Zinc finger protein 638 (ZNF638), Chlorocebus sabaeus

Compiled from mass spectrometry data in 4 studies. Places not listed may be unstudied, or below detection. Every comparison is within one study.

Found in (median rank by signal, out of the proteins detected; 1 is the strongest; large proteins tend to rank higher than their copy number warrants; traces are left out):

  Vero E6 cells (Chlorocebus sabaeus with Severe acute respiratory syndrome coronavirus 2) [#1300 of 4400 (3 studies, 740 to 1400)]
  Vero E6 cells [#1800 of 5100 (2 studies, 1200 to 2300)]
  COS-7 cells [#2500 of 7900 (1 study)]